**Ankmy2 (Ankyrin repeat and MYND domain-containing protein 2), Mus musculus [Q3TPE9]**

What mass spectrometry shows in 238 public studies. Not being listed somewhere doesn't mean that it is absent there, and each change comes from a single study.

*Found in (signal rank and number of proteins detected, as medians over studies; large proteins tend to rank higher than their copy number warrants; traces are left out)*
  mini-oocytes	rank 1300 of 6000 (1 study)
  MH22a cells	rank 1400 of 6300 (1 study)
  midbrain	rank 1400 of 5100 (1 study)
  primary neurons	rank 1900 of 9200 (1 study)
  B cells	rank 1800 of 7500 (1 study)
  nucleus accumbens	rank 1700 of 5400 (1 study)
  embryo head	rank 2000 of 7400 (1 study)
  Paneth cells	rank 1700 of 4600 (1 study)
  NSC-34 cells	rank 2000 of 6300 (1 study)
  gastric epithelial cells	rank 1700 of 4400 (1 study)
  prefrontal cortex	rank 2100 of 6200 (3 studies, 2000 to 3200)
  spinal cord stem cell cultures	rank 2000 of 4900 (1 study)
  Paneth cells (Mus musculus with Salmonella enterica)	rank 2000 of 4600 (1 study)
  hippocampal neurons	rank 2500 of 7300 (2 studies, 2100 to 2800)
  aorta	rank 2000 of 4800 (1 study)
  cortical neurons	rank 2200 of 5800 (6 studies, 1800 to 2900)
  cortical neurons (Mus musculus with West Nile virus)	rank 2000 of 4800 (1 study)
  thoracic aorta	rank 2700 of 7900 (1 study)
  B16-F10 cells	rank 2600 of 7400 (1 study)
  cortex	rank 2300 of 5400 (2 studies, 1700 to 2800)
  Hoxb8 progenitor cells	rank 2200 of 4800 (1 study)
  ML-1 cells	rank 2600 of 7000 (1 study)
  ventral tegmental area	rank 1800 of 3200 (1 study)
  E0771 cells	rank 2500 of 6000 (1 study)
  forebrain excitatory neurons	rank 2300 of 4700 (1 study)
  colon epithelial cells	rank 2800 of 7300 (2 studies, 2700 to 3000)
  cultured hippocampal neurons	rank 2200 of 4400 (1 study)
  dentate gyrus	rank 2300 of 4700 (1 study)
  striatum	rank 2700 of 6100 (6 studies, 1100 to 3200)
  bEnd.3 cells	rank 2600 of 5300 (2 studies, 2200 to 3000)
  MIN6 cells	rank 3200 of 8300 (1 study)
  neural retina	rank 2800 of 6200 (2 studies, 2100 to 3500)
  dorsal root ganglion	rank 3200 of 7900 (3 studies, 3000 to 3200)
  cortical astrocytes	rank 2900 of 6500 (1 study)
  retina	rank 2700 of 5400 (6 studies, 2400 to 3100)
  fibroblasts	rank 3300 of 7900 (1 study)
  cortico-hippocampal neurons	rank 2300 of 3800 (1 study)
  embryonic stem cells	rank 2800 of 5300 (17 studies, middle half 2500 to 3300)
  preCFU-E bone marrow progenitors	rank 2600 of 4400 (1 study)
  thalamus	rank 3600 of 8800 (1 study)
  pluripotent stem cells	rank 3200 of 7000 (1 study)
  LLC cells	rank 2900 of 5500 (1 study)
  B16 cells	rank 2900 of 5600 (1 study)
  brain	rank 3000 of 6000 (26 studies, middle half 2700 to 3400)
  cerebellum	rank 3300 of 6900 (3 studies, 2300 to 4000)
  hypothalamus	rank 3200 of 6300 (5 studies, 1800 to 4400)
  hippocampus	rank 3000 of 5700 (20 studies, middle half 2200 to 3800)
  blood progenitor cells	rank 3700 of 8300 (1 study)
  cerebral cortex	rank 3300 of 6500 (8 studies, middle half 2600 to 3500)
  visceral adipose tissue	rank 3800 of 8700 (1 study)
  subcutaneous adipose tissue	rank 3900 of 8700 (1 study)
  heart left ventricle	rank 3000 of 5100 (2 studies)
  corpus callosum	rank 3000 of 5100 (2 studies, 2700 to 3400)
  bone marrow-derived macrophages	rank 3800 of 7800 (3 studies, 3100 to 5300)
  embryonic cerebral cortex	rank 3300 of 6200 (2 studies, 3100 to 3600)
  hematopoietic progenitor cells	rank 3500 of 6600 (1 study)
  glomeruli	rank 4200 of 9700 (1 study)
  podocytes	rank 3700 of 7400 (1 study)
  brown adipose tissue	rank 3400 of 6100 (3 studies, 2900 to 3700)
  CD4+ T cells	rank 3700 of 7100 (5 studies, 3400 to 5200)
  preMegE bone marrow progenitors	rank 2800 of 4200 (1 study)
  embryo	rank 3300 of 5700 (1 study)
  small intestine	rank 3400 of 6000 (2 studies, 2900 to 3900)
  mIMCD3 cells	rank 3300 of 5500 (1 study)
  calvarial osteoblasts	rank 3100 of 4800 (1 study)
  lung	rank 4100 of 8800 (4 studies, 3900 to 4200)
  pancreatic cancer organoids	rank 3200 of 5100 (1 study)
  small cell lung cancer cells	rank 3400 of 5700 (1 study)
  liver	rank 3500 of 6200 (15 studies, middle half 3100 to 4700)
  intestinal epithelial cells	rank 3800 of 7300 (1 study)
  tenocytes	rank 3600 of 6200 (1 study)
  NIH-3T3 cells	rank 3700 of 6800 (2 studies, 3400 to 4000)
  C2C12 cells	rank 3900 of 7200 (1 study)
  kidney	rank 3800 of 6800 (9 studies, middle half 3100 to 4100)
  stomach	rank 4000 of 7700 (3 studies, 3800 to 4700)
  intestine	rank 3600 of 6200 (2 studies, 2500 to 4700)
  neocortex	rank 3300 of 5100 (1 study)
  kidney glomerulus	rank 4400 of 8800 (1 study)
  MutuDC cells	rank 3800 of 6400 (1 study)
  colon	rank 4400 of 8800 (3 studies, 4300 to 4500)
  heart	rank 3700 of 6000 (2 studies, 3100 to 4400)
  gastruloids	rank 3400 of 5000 (1 study)
  Ba/F3 cells	rank 3700 of 5700 (1 study)
  Neuro-2a cells	rank 4100 of 7200 (2 studies, 3000 to 5200)
  pancreatic cancer cells	rank 4100 of 7100 (1 study)
  spinal cord neural stem cells	rank 3600 of 5400 (1 study)
  sciatic nerve	rank 4100 of 7000 (3 studies, 3900 to 4400)
  T cells	rank 3700 of 5700 (2 studies, 2400 to 5000)
  embryonic fibroblasts	rank 4300 of 7700 (7 studies, 3600 to 5200)
  N9 microglia	rank 4000 of 6300 (1 study)
  BV-2 cells	rank 4500 of 8100 (1 study)
  cultured microglia	rank 4300 of 7000 (1 study)
  pancreas	rank 4400 of 7400 (2 studies)
  forebrain	rank 4500 of 7600 (1 study)
  cardiomyocytes	rank 3800 of 5500 (1 study)
  mast cells	rank 4200 of 6600 (1 study)
  cardiac outflow tract	rank 4100 of 6200 (1 study)
  spleen	rank 4600 of 7800 (6 studies, 3500 to 6200)
  distal colon	rank 4000 of 6000 (1 study)
  IMG microglial cells	rank 4600 of 7700 (2 studies, 4000 to 5200)
  ovary	rank 4400 of 6900 (2 studies, 3700 to 5100)
  splenic red pulp macrophages	rank 4300 of 6400 (1 study)
  spinal cord macrophages	rank 4900 of 8400 (1 study)
  brain endothelial cells	rank 4600 of 7200 (1 study)
  ileum	rank 4200 of 6100 (1 study)
  pancreatic islets	rank 5000 of 8500 (2 studies, 4300 to 5600)
  colon epithelium (Mus musculus with Citrobacter rodentium)	rank 4400 of 6300 (1 study)
  CD8+ T cells	rank 4600 of 7000 (8 studies, middle half 4300 to 4700)
  Th2 cells	rank 4700 of 7200 (2 studies)
  large intestine	rank 4800 of 7300 (1 study)
  lymph node T cells	rank 4700 of 7000 (1 study)
  microglia	rank 4900 of 7400 (1 study)
  posterior presomitic mesoderm	rank 5000 of 7400 (1 study)
  anterior presomitic mesoderm	rank 5200 of 7500 (1 study)
  somites	rank 5200 of 7500 (1 study)
  hepatoma cells	rank 5800 of 8600 (1 study)

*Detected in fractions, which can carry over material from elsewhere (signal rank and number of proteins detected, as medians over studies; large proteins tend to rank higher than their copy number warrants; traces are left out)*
  hippocampus, cytosol	rank 2100 of 7800 (1 study)
  cerebral cortex, cytosol	rank 2300 of 8200 (1 study)
  brain microvessels, microvascular fragments	rank 2600 of 9100 (1 study)

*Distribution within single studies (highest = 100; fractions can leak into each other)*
  brain 100, kidney 61, liver 50
  small intestine 100, brain 76, stomach 37, spleen 37, down to bone marrow 24
  dorsal root ganglion 100, dorsal spinal cord 97, sciatic nerve 57, paw skin 39

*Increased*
  LPS + IL-4 stimulation vs naive, in primary B cells from mouse lymph nodes, activated in culture: 4.1x (n=3)
  activated vs naive, in primary B cells from mouse lymph nodes: 2.6x (n=3)
  LPS and IL-4 (24 h) vs naive, in CD19+ B cells sorted from lymph nodes of adult C57BL/6 mice: 1.7x (n=3)
  anti-CD40 (40 h) vs naive, in B cells purified from lymph nodes of adult C57BL/6 mice: 1.8x (n=3)
  anti-CD40 + IL-4 (40 h) vs naive, in B cells purified from lymph nodes of adult C57BL/6 mice: 2.3x (n=3)
  anti-IgM (40 h) vs naive, in B cells purified from lymph nodes of adult C57BL/6 mice: 2.9x (n=3)
  anti-IgM + anti-CD40 (40 h) vs naive, in B cells purified from lymph nodes of adult C57BL/6 mice: 2.2x (n=3); this study has 2 more such comparisons
  Compound 27 Elovl1 inhibitor (7 days) vs vehicle, in membrane fraction of bone marrow cells from INR leukemic mice co-cultured with bone marrow endothelial cells: 1.7x (n=3)
  48 h vs 0 h, in mouse embryonic stem cell-derived gastruloids: 1.6x (n=3)
  96 h vs 0 h, in mouse embryonic stem cell-derived gastruloids: 1.6x (n=3)
  imiquimod with vehicle gel vs vehicle gel only, in back skin of adult mice: 1.9x (n=6)

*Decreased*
  MYCi361 vs untreated, both activated, in primary B cells from mouse lymph nodes: 1.6x (n=3)
  C. rodentium-attached vs non-attached cells, wild-type infection at 6 dpi, in EpCAM+ colonic epithelial cells sorted from distal colon of C57BL/6 mice: 1.4x (n=3)
  C. rodentium-attached vs non-attached cells, CRM12 infection at 6 dpi, in EpCAM+ colonic epithelial cells sorted from distal colon of C57BL/6 mice: 1.3x (n=3)
  CYLD-deficient vs wild-type, day 4 of reprogramming, in mouse embryonic fibroblasts and early iPSC colonies during reprogramming with Yamanaka factors: 1.9x (n=3)
  epiblast-like stem cells (72 h) vs 2iL ground state, in mouse E14Tg2a embryonic stem cells: 2.2x (n=3)
  2iL to serum/LIF for 3 days vs 2iL, in mouse E14Tg2a embryonic stem cells: 1.9x (n=3)
  2iL to serum/LIF for 7 days vs 2iL, in mouse E14Tg2a embryonic stem cells: 1.7x (n=3)
  day 4 neutrophils vs day 0 progenitors, control cells, in neutrophils differentiated from mouse Hoxb8 cells for 4 days vs mouse Hoxb8 cell-derived progenitors, before differentiation: 3.2x (n=3)
  liver-specific Lonp1 knockout vs wild type, in liver of mice: 1.9x (n=3)
  osmotic stress (sucrose 450 mosm/L, 24 h) vs control medium, both Bpgm knockdown, in mouse embryonic fibroblast (MEF) cells: 3.6x (n=5)
  CpG vs mock, in MutuDC dendritic cell line from mouse: 1.9x (n=3)
  fluvastatin pre-treatment vs none, both LPS + IL-4 in cholesterol-free medium, in splenic B cells from adult C57BL/6J mice: 2.2x (n=4)

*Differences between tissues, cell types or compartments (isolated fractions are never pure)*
  isolated brain endothelial cells vs full brain tissue, in Mus musculus: 3x lower (n=4)
  kidney vs brain, in Mus musculus: 1.7x lower (n=2)
  liver vs brain, in Mus musculus: 2x lower (n=2)